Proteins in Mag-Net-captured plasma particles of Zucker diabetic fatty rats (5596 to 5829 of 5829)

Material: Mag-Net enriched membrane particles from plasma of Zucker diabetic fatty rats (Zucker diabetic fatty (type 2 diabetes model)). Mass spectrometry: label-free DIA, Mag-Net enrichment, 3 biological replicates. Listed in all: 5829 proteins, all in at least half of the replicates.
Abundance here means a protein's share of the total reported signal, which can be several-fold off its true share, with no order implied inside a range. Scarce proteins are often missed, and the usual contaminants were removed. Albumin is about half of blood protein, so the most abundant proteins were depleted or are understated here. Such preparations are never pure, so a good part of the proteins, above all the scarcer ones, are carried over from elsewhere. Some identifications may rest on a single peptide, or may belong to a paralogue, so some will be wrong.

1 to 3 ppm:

| Gene name | Protein id | Name |
| --- | --- | --- |
| AABR07001416.1 | A0A0G2JUG1 | IF rod domain-containing protein |
| AABR07063082.1 | A0A8I6AUT9 | UDP-N-acetylglucosamine pyrophosphorylase 1 |
| Acbd4 | Q6DGF9 | Acyl-CoA-binding domain-containing protein 4 |
| Ackr1 | A0A8I5ZL85 | Atypical chemokine receptor 1 |
| Agap3 | A0A8I5Y9H3 | ArfGAP with GTPase domain, ankyrin repeat and PH domain 3 |
| Akap9 | A0A0G2K548 | A-kinase anchoring protein 9 |
| Alg6 | Q3T1L5 | Dolichyl pyrophosphate Man9GlcNAc2 alpha-1,3-glucosyltransferase |
| Amz2 | Q400C7 | Archaemetzincin-2 |
| Angptl1 | A0A0G2K603 | Angiopoietin-like 1 |
| Arf3/Arf1 | P61206 | ADP-ribosylation factor 3 |
| Arhgap21 | A0A8I6GDA1 | Rho GTPase activating protein 21 |
| Armt1 | Q6AYT5 | Damage-control phosphatase ARMT1 |
| B3gnt5 | Q99NB2 | Lactosylceramide 1,3-N-acetyl-beta-D-glucosaminyltransferase |
| Cacul1 | Q5XI53 | CDK2-associated and cullin domain-containing protein 1 |
| Ccl9 | Q5FVN3 | Ccl9-like protein |
| Cd40 | A0A8I6AHI1 | Tumor necrosis factor receptor superfamily member 5 |
| Ces2j | D3ZP14 | Carboxylic ester hydrolase |
| Chid1 | A0JPQ9 | Chitinase domain-containing protein 1 |
| Ckap2 | D3ZPD0 | Cytoskeleton associated protein 2 |
| Cnot7 | B3DMA5 | poly(A)-specific ribonuclease |
| Cntfr | Q08406 | Ciliary neurotrophic factor receptor subunit alpha |
| Cptp | Q5XIS2 | Ceramide-1-phosphate transfer protein |
| Cst12 | Q8VII2 | Cystatin-12 |
| Cux1 | P53565 | Homeobox protein cut-like 1 |
| Cyp2c11 | P08683 | Cytochrome P450 2C11 |
| Cyp2c23 | P24470 | Cytochrome P450 2C23 |
| Cyp2c6 | P05178 | Cytochrome P450 2C6 |
| Cyp2c7 | P05179 | Cytochrome P450 2C7 |
| Ddx39a | Q5U216 | ATP-dependent RNA helicase DDX39A |
| Deptor | F1M8Y4 | DEP domain containing MTOR-interacting protein |
| Dlg3 | Q62936 | Disks large homolog 3 |
| Egflam | B4F785 | Pikachurin |
| Ehhadh | P07896 | Peroxisomal bifunctional enzyme |
| Enpp2 | Q64610 | Autotaxin |
| ENSRNOG00000064486 | A0A8I6GH90 | EF-hand domain-containing protein |
| ENSRNOG00000067034 | A0A8I5Y4D3 | Ig-like domain-containing protein |
| ENSRNOG00000068286 | A0A8I5ZVV7 | Uncharacterized protein |
| ENSRNOG00000070565 | A0A8I6AI98 | Ig-like domain-containing protein |
| Fbxo38 | D3ZIK8 | F-box protein 38 |
| Fbxo45 | P0CH38 | F-box/SPRY domain-containing protein 1 |
| Fdx2 | D4A8N2 | Ferredoxin 2 |
| Fgfr2 | F1LSG7 | Fibroblast growth factor receptor |
| Fubp1 | Q32PX7 | Far upstream element-binding protein 1 |
| Fzd5 | Q8CHL0 | Frizzled-5 |
| Gfpt1 | P82808 | Glutamine--fructose-6-phosphate aminotransferase [isomerizing] 1 |
| Gtpbp8 | Q5BK22 | GTP-binding protein 8 |
| Helb | D4AAN8 | DNA helicase B |
| Hic2 | D4A9X7 | HIC ZBTB transcriptional repressor 2 |
| Kmt2d | A0A0G2JVD6 | [histone H3]-lysine(4) N-methyltransferase |
| Lamtor4 | D4AD29 | Ragulator complex protein LAMTOR4 |
| Ltbp3 | A0A8I6AVC5 | Latent transforming growth factor beta binding protein 3 |
| Mapk8ip3 | E9PSK7 | C-Jun-amino-terminal kinase-interacting protein 3 |
| Mb21d2 | D4ACS3 | Mab-21 domain containing 2 |
| Mdga1 | P85171 | MAM domain-containing glycosylphosphatidylinositol anchor protein 1 |
| Meak7 | D4A255 | MTOR associated protein, eak-7 homolog |
| Mettl15 | F7F172 | Methyltransferase like 15 |
| Mindy3 | D3Z916 | Ubiquitin carboxyl-terminal hydrolase MINDY |
| Mkrn2 | Q5XI23 | RING-type E3 ubiquitin transferase |
| Mre11 | Q9JIM0 | Double-strand break repair protein MRE11 |
| Mrpl16 | Q5M818 | Large ribosomal subunit protein uL16m |
| Mrpl42 | P0C2B9 | Large ribosomal subunit protein mL42 |
| Mrpl49 | Q7TP77 | 39S ribosomal protein L49, mitochondrial |
| Mrps21 | B2RYT0 | Mitochondrial ribosomal protein S21 |
| Mrps35 | D4A9Z6 | Mitochondrial ribosomal protein S35 |
| Msrb1 | Q52KJ8 | Methionine-R-sulfoxide reductase B1 |
| Naf1 | Q52KK4 | H/ACA ribonucleoprotein complex non-core subunit NAF1 |
| Ncl | P13383 | Nucleolin |
| Nfx1 | D4AE50 | Nuclear transcription factor, X-box binding 1 |
| Ngp | D3ZY96 | Neutrophilic granule protein |
| Nlrc3 | D3ZYP9 | NLR family, CARD domain containing 3 |
| Nubp1 | Q5I0L4 | Cytosolic Fe-S cluster assembly factor NUBP1 |
| Or1j13b | D3ZIL5 | Olfactory receptor |
| Paxx | A0A8I6A089 | PAXX, non-homologous end joining factor |
| Pcyt1a | P19836 | Choline-phosphate cytidylyltransferase A |
| Pdf | F1LVY9 | Peptide deformylase |
| Pdgfrl | Q5RJP7 | Platelet-derived growth factor receptor-like protein |
| Phlpp1 | Q9WTR8 | PH domain leucine-rich repeat protein phosphatase 1 |
| Phykpl | A0A8J8XD81 | 5-phosphohydroxy-L-lysine phospho-lyase |
| Pik3c2a | D3ZTF6 | Phosphatidylinositol-4-phosphate 3-kinase, catalytic subunit type 2 alpha |
| Pik3r6 | A0A8I6G942 | Phosphoinositide-3-kinase, regulatory subunit 6 |
| Pithd1 | A0A8I6AJ04 | PITH domain containing 1 |
| Plekhm3 | D4A959 | Pleckstrin homology domain containing M3 |
| Plin4 | M0R7S5 | Perilipin 4 |
| Plpp6 | Q66H88 | Polyisoprenoid diphosphate/phosphate phosphohydrolase PLPP6 |
| Ppfia4 | Q91Z80 | Liprin-alpha-4 |
| Ppp3cc | E2CWF0 | Serine/threonine-protein phosphatase |
| Prkcb | P68403 | Protein kinase C beta type |
| Prmt9 | D3ZDR5 | Protein arginine methyltransferase 9 |
| Rasip1 | A0A8L2QHS0 | Ras interacting protein 1 |
| Rchy1 | Q5XIE4 | Ring finger and CHY zinc finger domain containing 1 |
| RGD1309104 | A0A8I5ZL52 | Similar to RIKEN cDNA 1700025G04 gene |
| RGD1565617 | D3ZYE2 | Similar to Ig variable region, light chain |
| Ripor1 | Q4FZU8 | Rho family-interacting cell polarization regulator 1 |
| RT1-Ba | P20037 | Rano class II histocompatibility antigen, B alpha chain |
| Rwdd2b | B1WBW2 | RWD domain containing 2B |
| S100b | P04631 | Protein S100-B |
| Sbno1 | Q5BJL5 | Protein strawberry notch homolog 1 |
| Sf1 | A0A8I6G7I2 | Splicing factor 1 |
| Sgsm2 | A0A0U1RS33 | Small G protein signaling modulator 2 |
| Sh3pxd2a | A0A8I6G2U9 | SH3 and PX domains 2A |
| Shpk | Q3MID4 | Sedoheptulokinase |
| Slc26a2 | O70531 | Sulfate transporter |
| Slc35e1 | P0C6B1 | Solute carrier family 35 member E1 |
| Spata2 | Q66HP6 | Spermatogenesis-associated protein 2 |
| Tac3 | P08435 | Tachykinin-3 |
| Taco1 | B2RYT9 | Translational activator of cytochrome c oxidase 1 |
| Tnfsf12 | A0A0U5J4Y0 | TNF superfamily member 12 |
| Tnks1bp1 | D3ZF26 | Tankyrase 1 binding protein 1 |
| Ttc38 | D4ACL2 | Tetratricopeptide repeat protein 38 |
| Txndc16 | D3ZQK4 | Thioredoxin domain containing 16 |
| Ube2j1 | A0A096MKH4 | Ubiquitin-conjugating enzyme E2, J1 |
| Ube3b | A0A0G2K0E7 | Ubiquitin protein ligase E3B |
| Yars2 | Q5I0L3 | Tyrosine--tRNA ligase, mitochondrial |
| Zc2hc1a | F7F208 | Zinc finger, C2HC-type containing 1A |
| Zc3h18 | Q6TQE1 | Zinc finger CCCH domain-containing protein 18 |

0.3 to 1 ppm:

| Gene | Protein id | Protein name |
| --- | --- | --- |
| AABR07005806.1 | Q7TP26 | Ba1-665 |
| Acot3 | A0A8I6A6H9 | Acyl-CoA thioesterase 3 |
| Adcy7 | F1LQT1 | Adenylate cyclase type 7 |
| Ago1 | A0A8I5ZP12 | Argonaute RISC component 1 |
| Akr1d1 | P31210 | Aldo-keto reductase family 1 member D1 |
| Aktip | Q5FVH4 | AKT-interacting protein |
| Als2 | P0C5Y8 | Alsin |
| Aph1a | F7EYZ3 | Gamma-secretase subunit APH-1 |
| Api5 | B1WC49 | Apoptosis inhibitor 5 |
| Asrgl1 | Q8VI04 | Isoaspartyl peptidase/L-asparaginase |
| B3gnt8 | D3ZE36 | Hexosyltransferase |
| Basp1 | Q05175 | Brain acid soluble protein 1 |
| Bst2 | Q811A2 | Bone marrow stromal antigen 2 |
| C5h1orf50 | D4A7G9 | Similar to chromosome 1 open reading frame 50 |
| Cbs | P32232 | Cystathionine beta-synthase |
| Ccpg1 | A0A8I5ZKK0 | Cell cycle progression 1 |
| Cd8a | P07725 | T-cell surface glycoprotein CD8 alpha chain |
| Cep97 | D4AC95 | Centrosomal protein 97 |
| Cln3 | F7F0I2 | Battenin |
| Cnksr3 | Q5SGD7 | Connector enhancer of kinase suppressor of ras 3 |
| Cpeb3 | D4AD99 | Cytoplasmic polyadenylation element binding protein 3 |
| Cpsf6 | D3ZPL1 | Cleavage and polyadenylation specificity factor subunit 6 |
| Cspg4b | D4AE71 | Chondroitin sulfate proteoglycan 4B |
| Cx3cl1 | O55145 | Fractalkine |
| Dhh | G3V7Y0 | Hedgehog protein |
| Dlg4 | P31016 | Disks large homolog 4 |
| Dpep1 | P31430 | Dipeptidase 1 |
| Dusp3 | A0A8I6AF61 | Dual specificity protein phosphatase |
| ENSRNOG00000062324 | A0A8I6ACY1 | Ig-like domain-containing protein |
| ENSRNOG00000066636 | A0A8I6AA89 | Peptidyl-prolyl cis-trans isomerase |
| ENSRNOG00000068908 | F1M3X3 | Ig-like domain-containing protein |
| ENSRNOG00000069868 | A0A8I5Y817 | Ig-like domain-containing protein |
| ENSRNOG00000071163 | F1M663 | Ig-like domain-containing protein |
| Fads1 | Q920R3 | Acyl-CoA (8-3)-desaturase |
| Faim | Q8R5H8 | Fas apoptotic inhibitory molecule 1 |
| FAM120C | A0A8I6A052 | Family with sequence similarity 120C |
| Fam234b | D3ZWJ9 | Protein FAM234B |
| Fam241a | A0A8I5ZRI5 | Family with sequence similarity 241 member A |
| Fbxw9 | F1MAM1 | F-box and WD repeat domain containing 9 |
| Frmd4a | A0A0G2K2R0 | FERM domain containing 4A |
| Gck/Hk3 | P17712 | Hexokinase-4 |
| Gdpgp1 | A0A8I5Y6P3 | GDP-D-glucose phosphorylase 1 |
| Gimap9 | Q3ZAV4 | GIMAP9 |
| Gnptab | D3ZKE0 | N-acetylglucosamine-1-phosphate transferase subunits alpha and beta |
| Golm2 | D3ZW58 | Golgi membrane protein 2 |
| Gstt3 | A0A8I5ZLR0 | glutathione transferase |
| Gtpbp3 | Q5PQQ1 | 5-taurinomethyluridine-[tRNA] synthase subunit GTPB3, mitochondrial |
| Hdhd2 | Q6AYR6 | Haloacid dehalogenase-like hydrolase domain-containing protein 2 |
| Hk2 | P27881 | Hexokinase-2 |
| Hmcn1 | F1M4Q3 | Hemicentin 1 |
| Hnrnph3 | D4ABK7 | Heterogeneous nuclear ribonucleoprotein H3 |
| Hspb1 | P42930 | Heat shock protein beta-1 |
| Ifrd1 | P20695 | Interferon-related developmental regulator 1 |
| Igfbp7 | F1M9B2 | Insulin-like growth factor binding protein 7 |
| Il2rg | Q7TP53 | Ab2-183 |
| Itfg2 | A0A8I6AHW3 | Integrin alpha FG-GAP repeat containing 2 |
| Kctd20 | A0A0U1RRY2 | Potassium channel tetramerization domain containing 20 |
| Keap1 | P57790 | Kelch-like ECH-associated protein 1 |
| Khsrp | Q99PF5 | Far upstream element-binding protein 2 |
| Lama1 | D4A409 | Laminin subunit alpha 1 |
| Lama5 | F1MAN8 | Laminin subunit alpha 5 |
| Mapk8 | P49185 | Mitogen-activated protein kinase 8 |
| Mocs3 | D4A8L5 | Adenylyltransferase and sulfurtransferase MOCS3 |
| Mrpl14 | Q7M0E7 | Large ribosomal subunit protein uL14m |
| Mrps15 | Q5XI37 | Small ribosomal subunit protein uS15m |
| N4bp2 | A0A8I6GHF3 | NEDD4 binding protein 2 |
| Nanp | Q5M969 | N-acylneuraminate-9-phosphatase |
| Ncbp1 | Q56A27 | Nuclear cap-binding protein subunit 1 |
| Nrros | Q5BK65 | Transforming growth factor beta activator LRRC33 |
| Nudt13 | M0R515 | NAD(+) diphosphatase |
| Nup188 | F1LRC6 | Nucleoporin 188 |
| Nup54 | P70582 | Nuclear pore complex protein Nup54 |
| Osbpl6 | D4A0F3 | Oxysterol-binding protein |
| Oxnad1 | D4A0Y4 | Oxidoreductase NAD-binding domain containing 1 |
| Pde4dip | Q9WUJ3 | Myomegalin |
| Phtf2 | D3ZSS0 | Putative homeodomain transcription factor 2 |
| Pla2g6 | P97570 | 85/88 kDa calcium-independent phospholipase A2 |
| Pof1b | D3ZWE3 | POF1B, actin binding protein |
| Ppp1r16b | D4AA72 | Protein phosphatase 1, regulatory subunit 16B |
| Prkce | P09216 | Protein kinase C epsilon type |
| Prokr1 | Q8R416 | Prokineticin receptor 1 |
| Ralgps2 | A0A8I6GHG1 | Ral GEF with PH domain and SH3 binding motif 2 |
| Retnlg | G3V686 | Resistin-like gamma |
| Rgp1 | A0A8I5ZYV2 | RGP1 homolog, RAB6A GEF complex partner 1 |
| Rnf41 | G3V930 | E3 ubiquitin-protein ligase NRDP1 |
| Rps24 | P62850 | Small ribosomal subunit protein eS24 |
| RT1-Bb | P29826 | Rano class II histocompatibility antigen, B-1 beta chain |
| Sdc2 | P34900 | Syndecan-2 |
| Serpine1 | P20961 | Plasminogen activator inhibitor 1 |
| Sin3b | A0A8I6G8L9 | SIN3 transcription regulator family member B |
| Sirt5 | Q68FX9 | NAD-dependent protein deacylase sirtuin-5, mitochondrial |
| Slc16a7 | Q63344 | Monocarboxylate transporter 2 |
| Slc1a3 | P24942 | Excitatory amino acid transporter 1 |
| Slc27a2 | P97524 | Long-chain fatty acid transport protein 2 |
| Slc4a2 | P23347 | Anion exchange protein 2 |
| Slc9a8 | Q4L208 | Sodium/hydrogen exchanger 8 |
| Smim7 | B0BN70 | Small integral membrane protein 7 |
| Smoc2 | F7FPL2 | SPARC related modular calcium binding 2 |
| Snca | P37377 | Alpha-synuclein |
| Soga1 | A0A8I5ZZ05 | Suppressor of glucose, autophagy associated 1 |
| Sphk1 | Q91V26 | Sphingosine kinase 1 |
| Spock2 | A0A0G2K946 | SPARC/osteonectin, cwcv and kazal like domains proteoglycan 2 |
| Sra1 | Q6QGW5 | Steroid receptor RNA activator 1 |
| Srsf4 | G3V798 | Serine and arginine rich splicing factor 4 |
| Stx3 | Q08849 | Syntaxin-3 |
| Susd2 | A0A0G2K0Q8 | Sushi domain containing 2 |
| Tec | B2RYC7 | Tyrosine-protein kinase |
| Timm8b | P62078 | Mitochondrial import inner membrane translocase subunit Tim8 B |
| Tmbim1 | Q6AYE0 | Transmembrane BAX inhibitor motif containing 1 |
| Tns2 | A0A8I6AEG8 | Tensin 2 |
| Trdmt1 | Q4G073 | tRNA (cytosine(38)-C(5))-methyltransferase |
| Ubl5 | A0A8I6AUP1 | Ubiquitin-like 5 |
| Ugdh | O70199 | UDP-glucose 6-dehydrogenase |
| Ulk3 | D3ZHP7 | Serine/threonine-protein kinase ULK3 |
| Vegfc | O35757 | Vascular endothelial growth factor C |
| Xylb | Q3MIF4 | Xylulose kinase |
| Zfr | Q562A2 | Zinc finger RNA-binding protein |
| Zfyve19 | A0A8J8Y9Q4 | Zinc finger FYVE-type containing 19 |

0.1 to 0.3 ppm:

| Gene name | Accession | Protein |
| --- | --- | --- |
| Fnbp4 | F1MAK1 | Formin binding protein 4 |